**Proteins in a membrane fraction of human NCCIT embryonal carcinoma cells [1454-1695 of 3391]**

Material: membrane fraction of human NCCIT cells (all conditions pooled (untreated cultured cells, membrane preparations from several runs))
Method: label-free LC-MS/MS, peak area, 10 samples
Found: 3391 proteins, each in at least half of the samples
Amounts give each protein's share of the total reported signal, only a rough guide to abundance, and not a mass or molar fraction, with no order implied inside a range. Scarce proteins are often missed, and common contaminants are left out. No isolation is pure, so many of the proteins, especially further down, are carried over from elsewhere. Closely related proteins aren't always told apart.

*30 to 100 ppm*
ACAD9 (Complex I assembly factor ACAD9, mitochondrial) [Q9H845]: known location: mitochondrion; ACP1 (Low molecular weight phosphotyrosine protein phosphatase) [P24666]: known location: cytoplasm; ACTR1A (Alpha-centractin) [P61163]: known location: cytoplasm and cytoskeleton; ADNP (Activity-dependent neuroprotector homeobox protein) [Q9H2P0]: known location: nucleus and chromosome; ADRM1 (Proteasomal ubiquitin receptor ADRM1) [Q16186]: known location: cytoplasm and nucleus; AIMP1 (Aminoacyl tRNA synthase complex-interacting multifunctional protein 1) [Q12904]: known location: nucleus and cytoplasm; AK3 (GTP:AMP phosphotransferase AK3, mitochondrial) [Q9UIJ7]: known location: mitochondrion; ALDH4A1 (Delta-1-pyrroline-5-carboxylate dehydrogenase, mitochondrial) [P30038]: known location: mitochondrion; ALDH6A1 (Methylmalonate-semialdehyde/malonate-semialdehyde dehydrogenase [acylating], mitochondrial) [Q02252]: known location: mitochondrion; AP3B1 (AP-3 complex subunit beta-1) [O00203]: known location: cytoplasmic vesicle and clathrin-coated vesicle membrane; AP3D1 (AP-3 complex subunit delta-1) [O14617]: known location: cytoplasm and Golgi; APOE (Apolipoprotein E) [P02649]: known location: secreted and extracellular space; ARHGDIA (Rho GDP-dissociation inhibitor 1) [P52565]: known location: cytoplasm; ARMC1 (Armadillo repeat-containing protein 1) [Q9NVT9]: known location: cytoplasm and mitochondrion; ARMCX1 (Armadillo repeat-containing X-linked protein 1) [Q9P291]: known location: mitochondrion; ARMCX2 (Armadillo repeat-containing X-linked protein 2) [Q7L311]: known location: mitochondrion; ARMT1 (Damage-control phosphatase ARMT1) [Q9H993]; ARSL (Arylsulfatase L) [P51690]: known location: Golgi; ATAD1 (Outer mitochondrial transmembrane helix translocase) [Q8NBU5]: known location: mitochondrion and peroxisome; ATP6V1F (V-type proton ATPase subunit F) [Q16864]: known location: cytoplasmic vesicle and secretory vesicle; ATP6V1H (V-type proton ATPase subunit H) [Q9UI12]: known location: cytoplasmic vesicle and clathrin-coated vesicle membrane; BST2 (Bone marrow stromal antigen 2) [Q10589]: known location: Golgi and cell membrane; BYSL (Bystin) [Q13895]: known location: cytoplasm and nucleus; CAPRIN1 (Caprin-1) [Q14444]: known location: cytoplasm and cytoplasmic ribonucleoprotein granule; CELF2 (CUGBP Elav-like family member 2) [O95319]: known location: nucleus and cytoplasm; CMAS (N-acylneuraminate cytidylyltransferase) [Q8NFW8]: known location: nucleus; CNBP (CCHC-type zinc finger nucleic acid binding protein) [P62633]: known location: nucleus and cytoplasm; CNP (2',3'-cyclic-nucleotide 3'-phosphodiesterase) [P09543]: known location: membrane and melanosome.
CPNE1 (Copine-1) [Q99829]: known location: nucleus and cytoplasm; CPVL (Probable serine carboxypeptidase CPVL) [Q9H3G5]; CRABP1 (Cellular retinoic acid-binding protein 1) [P29762]: known location: cytoplasm; CSNK2A1 (Casein kinase II subunit alpha) [P68400]: known location: nucleus; CXADR (Coxsackievirus and adenovirus receptor) [P78310]: known location: cell membrane and basolateral cell membrane; DDRGK1 (DDRGK domain-containing protein 1) [Q96HY6]: known location: endoplasmic reticulum; DDX24 (ATP-dependent RNA helicase DDX24) [Q9GZR7]: known location: cytoplasm and nucleus; DDX27 (Probable ATP-dependent RNA helicase DDX27) [Q96GQ7]: known location: nucleus and nucleolus; DDX42 (ATP-dependent RNA helicase DDX42) [Q86XP3]: known location: cytoplasm and nucleus; DHX30 (ATP-dependent RNA helicase DHX30) [Q7L2E3]: known location: cytoplasm and mitochondrion; DIAPH1 (Protein diaphanous homolog 1) [O60610]: known location: cell membrane and cell projection; DLG3 (Disks large homolog 3) [Q92796]; DNAJC3 (DnaJ homolog subfamily C member 3) [Q13217]: known location: endoplasmic reticulum; DNAJC5 (DnaJ homolog subfamily C member 5) [Q9H3Z4]: known location: cytoplasm and cytosol; DNAJC9 (DnaJ homolog subfamily C member 9) [Q8WXX5]: known location: nucleus and cytoplasm; DNMT1 (DNA (cytosine-5)-methyltransferase 1) [P26358]: known location: nucleus; DNTTIP2 (Deoxynucleotidyltransferase terminal-interacting protein 2) [Q5QJE6]: known location: nucleus and nucleolus; DYNC1LI2 (Cytoplasmic dynein 1 light intermediate chain 2) [O43237]: known location: cytoplasm and cytoskeleton; ECE1 (Endothelin-converting enzyme 1) [P42892]: known location: cell membrane; EDC3 (Enhancer of mRNA-decapping protein 3) [Q96F86]: known location: cytoplasm and p-body; EHD3 (EH domain-containing protein 3) [Q9NZN3]: known location: recycling endosome membrane and cell membrane; EHD4 (EH domain-containing protein 4) [Q9H223]: known location: early endosome membrane and recycling endosome membrane; EIF1B (Eukaryotic translation initiation factor 1b) [O60739]; EIF2A (Eukaryotic translation initiation factor 2A) [Q9BY44]; EIF2AK2 (Interferon-induced, double-stranded RNA-activated protein kinase) [P19525]: known location: cytoplasm and nucleus; EIF2B4 (Translation initiation factor eIF2B subunit delta) [Q9UI10]: known location: cytoplasm and cytosol; EIF3K (Eukaryotic translation initiation factor 3 subunit K) [Q9UBQ5]: known location: nucleus and cytoplasm; EIF3M (Eukaryotic translation initiation factor 3 subunit M) [Q7L2H7]: known location: cytoplasm.
ELAC2 (Zinc phosphodiesterase ELAC protein 2) [Q9BQ52]: known location: mitochondrion and nucleus; EPB41L5 (Band 4.1-like protein 5) [Q9HCM4]: known location: cytoplasm and cell junction; EPPK1 (Epiplakin) [P58107]: known location: cytoplasm and cytoskeleton; FAHD2A (Oxaloacetate tautomerase FAHD2A, mitochondrial) [Q96GK7]: known location: mitochondrion; FDPS (Farnesyl pyrophosphate synthase) [P14324]: known location: cytoplasm; FGD4 (FYVE, RhoGEF and PH domain-containing protein 4) [Q96M96]: known location: cytoplasm and cytoskeleton; FKBP1A (Peptidyl-prolyl cis-trans isomerase FKBP1A) [P62942]: known location: cytoplasm and cytosol; GCDH (Glutaryl-CoA dehydrogenase, mitochondrial) [Q92947]: known location: mitochondrion; GET3 (ATPase GET3) [O43681]: known location: cytoplasm and endoplasmic reticulum; GFPT2 (Glutamine--fructose-6-phosphate aminotransferase [isomerizing] 2) [O94808]; GHITM (Growth hormone-inducible transmembrane protein) [Q9H3K2]: known location: mitochondrion; GMPS (GMP synthase [glutamine-hydrolyzing]) [P49915]: known location: cytoplasm and cytosol; GNA11 (Guanine nucleotide-binding protein subunit alpha-11) [P29992]: known location: cell membrane and cytoplasm; GNAQ (Guanine nucleotide-binding protein G(q) subunit alpha) [P50148]: known location: cell membrane and Golgi; GPX1 (Glutathione peroxidase 1) [P07203]: known location: cytoplasm and mitochondrion; GSPT2 (Eukaryotic peptide chain release factor GTP-binding subunit ERF3B) [Q8IYD1]: known location: cytoplasm; GTF3C1 (General transcription factor 3C polypeptide 1) [Q12789]: known location: nucleus; GYS1 (Glycogen [starch] synthase, muscle) [P13807]; HARS1 (Histidine--tRNA ligase, cytoplasmic) [P12081]: known location: cytoplasm; HAT1 (Histone acetyltransferase type B catalytic subunit) [O14929]: known location: nucleus and mitochondrion; HGS (Hepatocyte growth factor-regulated tyrosine kinase substrate) [O14964]: known location: cytoplasm and early endosome membrane; HIBCH (3-hydroxyisobutyryl-CoA hydrolase, mitochondrial) [Q6NVY1]: known location: mitochondrion; HLA-B (HLA class I histocompatibility antigen, B alpha chain) [P01889]: known location: cell membrane and endoplasmic reticulum; HMGCL (Hydroxymethylglutaryl-CoA lyase, mitochondrial) [P35914]: known location: mitochondrion and peroxisome; HNRNPUL1 (Heterogeneous nuclear ribonucleoprotein U-like protein 1) [Q9BUJ2]: known location: nucleus; HSD17B11 (Estradiol 17-beta-dehydrogenase 11) [Q8NBQ5]: known location: endoplasmic reticulum and lipid droplet; IFITM1 (Interferon-induced transmembrane protein 1) [P13164]: known location: cell membrane and lysosome; IKBIP (Inhibitor of nuclear factor kappa-B kinase-interacting protein) [Q70UQ0]: known location: endoplasmic reticulum.
IQGAP3 (Ras GTPase-activating-like protein IQGAP3) [Q86VI3]; IST1 (IST1 homolog) [P53990]: known location: cytoplasmic vesicle and cytoplasm; IVD (Isovaleryl-CoA dehydrogenase, mitochondrial) [P26440]: known location: mitochondrion; KDM1A (Lysine-specific histone demethylase 1A) [O60341]: known location: nucleus and chromosome; KIF4A (Chromosome-associated kinesin KIF4A) [O95239]: known location: nucleus and cytoplasm; KIF5A (Kinesin heavy chain isoform 5A) [Q12840]: known location: cytoplasm and perinuclear region; KIF5C (Kinesin heavy chain isoform 5C) [O60282]: known location: cytoplasm and cytoskeleton; KLRG2 (Killer cell lectin-like receptor subfamily G member 2) [A4D1S0]: known location: membrane; KPNA3 (Importin subunit alpha-4) [O00505]: known location: cytoplasm and nucleus; LMAN2L (VIP36-like protein) [Q9H0V9]: known location: endoplasmic reticulum and Golgi; LUC7L (Putative RNA-binding protein Luc7-like 1) [Q9NQ29]; MAIP1 (m-AAA protease-interacting protein 1, mitochondrial) [Q8WWC4]: known location: mitochondrion; MAP1A (Microtubule-associated protein 1A) [P78559]: known location: cytoplasm and cytoskeleton; MCCC2 (Methylcrotonoyl-CoA carboxylase beta chain, mitochondrial) [Q9HCC0]: known location: mitochondrion; MCM2 (DNA replication licensing factor MCM2) [P49736]: known location: nucleus and chromosome; MCM6 (DNA replication licensing factor MCM6) [Q14566]: known location: nucleus and chromosome; MCU (Calcium uniporter protein, mitochondrial) [Q8NE86]: known location: mitochondrion; MDN1 (Midasin) [Q9NU22]: known location: nucleus and nucleolus; MIA3 (Transport and Golgi organization protein 1 homolog) [Q5JRA6]: known location: endoplasmic reticulum; MICOS10 (MICOS complex subunit MIC10) [Q5TGZ0]: known location: mitochondrion; MRPL24 (Large ribosomal subunit protein uL24m) [Q96A35]: known location: mitochondrion; MRPL38 (Large ribosomal subunit protein mL38) [Q96DV4]: known location: mitochondrion; MRPL39 (Large ribosomal subunit protein mL39) [Q9NYK5]: known location: mitochondrion; MRPL48 (Large ribosomal subunit protein mL48) [Q96GC5]: known location: mitochondrion; MRPL9 (Large ribosomal subunit protein bL9m) [Q9BYD2]: known location: mitochondrion; MRPS14 (Small ribosomal subunit protein uS14m) [O60783]: known location: mitochondrion; MRPS21 (Small ribosomal subunit protein bS21m) [P82921]: known location: mitochondrion; MRPS25 (Small ribosomal subunit protein mS25) [P82663]: known location: mitochondrion.
MRPS30 (Large ribosomal subunit protein mL65) [Q9NP92]: known location: mitochondrion; MRPS6 (Small ribosomal subunit protein bS6m) [P82932]: known location: mitochondrion; MYO1E (Unconventional myosin-Ie) [Q12965]: known location: cytoplasm and cytoskeleton; NAA50 (N-alpha-acetyltransferase 50) [Q9GZZ1]: known location: cytoplasm and nucleus; NAPB (Beta-soluble NSF attachment protein) [Q9H115]: known location: membrane; NAPG (Gamma-soluble NSF attachment protein) [Q99747]: known location: membrane and Golgi; NASP (Nuclear autoantigenic sperm protein) [P49321]: known location: cytoplasm and nucleus; NCKAP1 (Nck-associated protein 1) [Q9Y2A7]: known location: cell membrane and cell projection; NDUFA2 (NADH dehydrogenase [ubiquinone] 1 alpha subcomplex subunit 2) [O43678]: known location: mitochondrion; NDUFAF3 (NADH dehydrogenase [ubiquinone] 1 alpha subcomplex assembly factor 3) [Q9BU61]: known location: nucleus and mitochondrion; NDUFAF7 (Protein arginine methyltransferase NDUFAF7, mitochondrial) [Q7L592]: known location: mitochondrion; NDUFB1 (NADH dehydrogenase [ubiquinone] 1 beta subcomplex subunit 1) [O75438]: known location: mitochondrion; NDUFB2 (NADH dehydrogenase [ubiquinone] 1 beta subcomplex subunit 2, mitochondrial) [O95178]: known location: mitochondrion; NFS1 (Cysteine desulfurase) [Q9Y697]: known location: mitochondrion and cytoplasm; NIFK (MKI67 FHA domain-interacting nucleolar phosphoprotein) [Q9BYG3]: known location: nucleus and nucleolus; NIP7 (60S ribosome subunit biogenesis protein NIP7 homolog) [Q9Y221]: known location: nucleus and nucleolus; NLN (Neurolysin, mitochondrial) [Q9BYT8]: known location: mitochondrion and cytoplasm; NMT1 (Glycylpeptide N-tetradecanoyltransferase 1) [P30419]: known location: cytoplasm and cytosol; NOL11 (Nucleolar protein 11) [Q9H8H0]: known location: nucleus and nucleolus; NOL9 (Polynucleotide 5'-hydroxyl-kinase NOL9) [Q5SY16]: known location: nucleus and nucleolus; NPC1 (NPC intracellular cholesterol transporter 1) [O15118]: known location: late endosome membrane and lysosome; NPC2 (NPC intracellular cholesterol transporter 2) [P61916]: known location: secreted and endoplasmic reticulum; NUMA1 (Nuclear mitotic apparatus protein 1) [Q14980]: known location: nucleus and nucleoplasm; NUP107 (Nuclear pore complex protein Nup107) [P57740]: known location: nucleus and nuclear pore complex; NUP62 (Nuclear pore glycoprotein p62) [P37198]: known location: nucleus and nuclear pore complex; OTUB1 (Ubiquitin thioesterase OTUB1) [Q96FW1]: known location: cytoplasm; OXCT1 (Succinyl-CoA:3-ketoacid coenzyme A transferase 1, mitochondrial) [P55809]: known location: mitochondrion; P4HA1 (Prolyl 4-hydroxylase subunit alpha-1) [P13674]: known location: endoplasmic reticulum.
PBXIP1 (Pre-B-cell leukemia transcription factor-interacting protein 1) [Q96AQ6]: known location: cytoplasm and cytoskeleton; PCK2 (Phosphoenolpyruvate carboxykinase [GTP], mitochondrial) [Q16822]: known location: mitochondrion; PDGFRB (Platelet-derived growth factor receptor beta) [P09619]: known location: cell membrane and cytoplasmic vesicle; PDHX (Pyruvate dehydrogenase protein X component, mitochondrial) [O00330]: known location: mitochondrion; PDIA5 (Protein disulfide-isomerase A5) [Q14554]: known location: endoplasmic reticulum; PEBP1 (Phosphatidylethanolamine-binding protein 1) [P30086]: known location: cytoplasm; PFKL (ATP-dependent 6-phosphofructokinase, liver type) [P17858]: known location: cytoplasm; PFKP (ATP-dependent 6-phosphofructokinase, platelet type) [Q01813]: known location: cytoplasm; PFN2 (Profilin-2) [P35080]: known location: cytoplasm and cytoskeleton; PIGK (GPI-anchor transamidase) [Q92643]: known location: endoplasmic reticulum; PIGT (GPI-anchor transamidase component PIGT) [Q969N2]: known location: endoplasmic reticulum; PLBD1 (Phospholipase B-like 1) [Q6P4A8]: known location: lysosome; PLCH1 (1-phosphatidylinositol 4,5-bisphosphate phosphodiesterase eta-1) [Q4KWH8]: known location: cytoplasm and membrane; PLRG1 (Pleiotropic regulator 1) [O43660]: known location: nucleus; PPA2 (Inorganic pyrophosphatase 2, mitochondrial) [Q9H2U2]: known location: mitochondrion; PPIE (Peptidyl-prolyl cis-trans isomerase E) [Q9UNP9]: known location: nucleus; PPP2CB (Serine/threonine-protein phosphatase 2A catalytic subunit beta isoform) [P62714]: known location: cytoplasm and nucleus; PRAF2 (PRA1 family protein 2) [O60831]: known location: endosome membrane; PRKAR2A (cAMP-dependent protein kinase type II-alpha regulatory subunit) [P13861]: known location: cytoplasm and cell membrane; PROM1 (Prominin-1) [O43490]: known location: apical cell membrane and cell projection; PRPF6 (Pre-mRNA-processing factor 6) [O94906]: known location: nucleus and nucleoplasm; PSMA2 (Proteasome subunit alpha type-2) [P25787]: known location: cytoplasm and nucleus; PSMA6 (Proteasome subunit alpha type-6) [P60900]: known location: cytoplasm and nucleus; PSMD14 (26S proteasome non-ATPase regulatory subunit 14) [O00487]; PSMD6 (26S proteasome non-ATPase regulatory subunit 6) [Q15008]; PSPC1 (Paraspeckle component 1) [Q8WXF1]: known location: nucleus and nucleolus; QKI (KH domain-containing RNA-binding protein QKI) [Q96PU8]: known location: nucleus and cytoplasm; RAB25 (Ras-related protein Rab-25) [P57735]: known location: cell membrane and cytoplasmic vesicle.
RAD21 (Double-strand-break repair protein rad21 homolog) [O60216]: known location: nucleus and chromosome; RANBP1 (Ran-specific GTPase-activating protein) [P43487]; RAVER1 (Ribonucleoprotein PTB-binding 1) [Q8IY67]: known location: nucleus and cytoplasm; RBM12 (RNA-binding protein 12) [Q9NTZ6]: known location: nucleus; RDH14 (Retinol dehydrogenase 14) [Q9HBH5]; RFC2 (Replication factor C subunit 2) [P35250]: known location: nucleus; RFC5 (Replication factor C subunit 5) [P40937]: known location: nucleus; ROR1 (Inactive tyrosine-protein kinase transmembrane receptor ROR1) [Q01973]: known location: membrane and cell projection; RP2 (Protein XRP2) [O75695]: known location: cell membrane and cell projection; RRAS2 (Ras-related protein R-Ras2) [P62070]: known location: cell membrane and Golgi; RRP1 (Ribosomal RNA processing protein 1 homolog A) [P56182]: known location: nucleus and nucleolus; RRS1 (Ribosome biogenesis regulatory protein homolog) [Q15050]: known location: nucleus and nucleolus; RSU1 (Ras suppressor protein 1) [Q15404]; SCD (Stearoyl-CoA desaturase) [O00767]: known location: endoplasmic reticulum; SCFD1 (Sec1 family domain-containing protein 1) [Q8WVM8]: known location: cytoplasm and endoplasmic reticulum; SCRIB (Protein scribble homolog) [Q14160]: known location: cell membrane and cell junction; SDAD1 (Protein SDA1 homolog) [Q9NVU7]: known location: nucleus and nucleolus; SDF2 (Stromal cell-derived factor 2) [Q99470]: known location: secreted; SEC24C (Protein transport protein Sec24C) [P53992]: known location: cytoplasmic vesicle and copii-coated vesicle membrane; SEMA6A (Semaphorin-6A) [Q9H2E6]: known location: cell membrane; SGPL1 (Sphingosine-1-phosphate lyase 1) [O95470]: known location: endoplasmic reticulum; SH3BP4 (SH3 domain-binding protein 4) [Q9P0V3]: known location: membrane and clathrin-coated pit; SLC25A10 (Mitochondrial dicarboxylate carrier) [Q9UBX3]: known location: mitochondrion; SLC25A18 (Mitochondrial glutamate carrier 2) [Q9H1K4]: known location: mitochondrion; SLC38A2 (Sodium-coupled neutral amino acid symporter 2) [Q96QD8]: known location: cell membrane; SLC39A14 (Metal cation symporter ZIP14) [Q15043]: known location: cell membrane and apical cell membrane; SLC39A7 (Zinc transporter SLC39A7) [Q92504]: known location: endoplasmic reticulum and Golgi; SLC4A7 (Sodium bicarbonate cotransporter 3) [Q9Y6M7]: known location: basolateral cell membrane and apical cell membrane.
SLC7A1 (High affinity cationic amino acid transporter 1) [P30825]: known location: cell membrane; SMARCC2 (SWI/SNF complex subunit SMARCC2) [Q8TAQ2]: known location: nucleus; SMC4 (Structural maintenance of chromosomes protein 4) [Q9NTJ3]: known location: nucleus and cytoplasm; SMN1 (Survival motor neuron protein) [Q16637]: known location: nucleus and gem; SMPDL3B (Acid sphingomyelinase-like phosphodiesterase 3b) [Q92485]: known location: secreted and cell membrane; SNRPB2 (U2 small nuclear ribonucleoprotein B'') [P08579]: known location: nucleus; SNRPF (Small nuclear ribonucleoprotein F) [P62306]: known location: cytoplasm and cytosol; SNX6 (Sorting nexin-6) [Q9UNH7]: known location: early endosome and early endosome membrane; SPCS1 (Signal peptidase complex subunit 1) [Q9Y6A9]: known location: endoplasmic reticulum; SQSTM1 (Sequestosome-1) [Q13501]: known location: cytoplasmic vesicle and autophagosome; SRP68 (Signal recognition particle subunit SRP68) [Q9UHB9]: known location: cytoplasm and nucleus; SRP72 (Signal recognition particle subunit SRP72) [O76094]: known location: cytoplasm and endoplasmic reticulum; SRRT (Serrate RNA effector molecule homolog) [Q9BXP5]: known location: nucleus and nucleoplasm; SRSF11 (Serine/arginine-rich splicing factor 11) [Q05519]: known location: nucleus; SRSF9 (Serine/arginine-rich splicing factor 9) [Q13242]: known location: nucleus; STAT1 (Signal transducer and activator of transcription 1-alpha/beta) [P42224]: known location: cytoplasm and nucleus; STAT3 (Signal transducer and activator of transcription 3) [P40763]: known location: cytoplasm and nucleus; STK24 (Serine/threonine-protein kinase 24) [Q9Y6E0]: known location: cytoplasm and nucleus; STK26 (Serine/threonine-protein kinase 26) [Q9P289]: known location: cytoplasm and Golgi; STXBP3 (Syntaxin-binding protein 3) [O00186]: known location: cytoplasm and cytosol; SUGP2 (SURP and G-patch domain-containing protein 2) [Q8IX01]: known location: nucleus; SYNJ2BP (Synaptojanin-2-binding protein) [P57105]: known location: mitochondrion; TALDO1 (Transaldolase) [P37837]: known location: nucleus and cytoplasm; TAMM41 (Phosphatidate cytidylyltransferase, mitochondrial) [Q96BW9]: known location: mitochondrion; TARS2 (Threonine--tRNA ligase, mitochondrial) [Q9BW92]: known location: mitochondrion; TFCP2 (Alpha-globin transcription factor CP2) [Q12800]: known location: nucleus; TIA1 (Cytotoxic granule associated RNA binding protein TIA1) [P31483]: known location: nucleus and cytoplasm; TLN2 (Talin-2) [Q9Y4G6]: known location: cytoplasm and cell junction.
TMED2 (Transmembrane emp24 domain-containing protein 2) [Q15363]: known location: cytoplasmic vesicle membrane and cytoplasmic vesicle; TMEM165 (Putative divalent cation/proton antiporter TMEM165) [Q9HC07]: known location: Golgi; TMEM205 (Transmembrane protein 205) [Q6UW68]: known location: membrane; TMEM87A (Transmembrane protein 87A) [Q8NBN3]: known location: cell membrane and Golgi; TMTC3 (Protein O-mannosyl-transferase TMTC3) [Q6ZXV5]: known location: membrane and endoplasmic reticulum; TOMM6 (Mitochondrial import receptor subunit TOM6 homolog) [Q96B49]: known location: mitochondrion; TPD52 (Tumor protein D52) [P55327]; TPD52L2 (Tumor protein D54) [O43399]; TST (Thiosulfate sulfurtransferase) [Q16762]: known location: mitochondrion; TXN2 (Thioredoxin, mitochondrial) [Q99757]: known location: mitochondrion; UBR4 (E3 ubiquitin-protein ligase UBR4) [Q5T4S7]: known location: cytoplasm and cytoskeleton; UCHL5 (Ubiquitin carboxyl-terminal hydrolase isozyme L5) [Q9Y5K5]: known location: cytoplasm and nucleus; UPF3B (Regulator of nonsense transcripts 3B) [Q9BZI7]: known location: nucleus and cytoplasm; USP5 (Ubiquitin carboxyl-terminal hydrolase 5) [P45974]: known location: cytoplasm and stress granule; VAMP7 (Vesicle-associated membrane protein 7) [P51809]: known location: cytoplasmic vesicle and secretory vesicle membrane; WDR36 (WD repeat-containing protein 36) [Q8NI36]: known location: nucleus and nucleolus; ZC3HAV1 (Zinc finger CCCH-type antiviral protein 1) [Q7Z2W4]: known location: cytoplasm and nucleus; ZNF207 (BUB3-interacting and GLEBS motif-containing protein ZNF207) [O43670]: known location: nucleus and chromosome.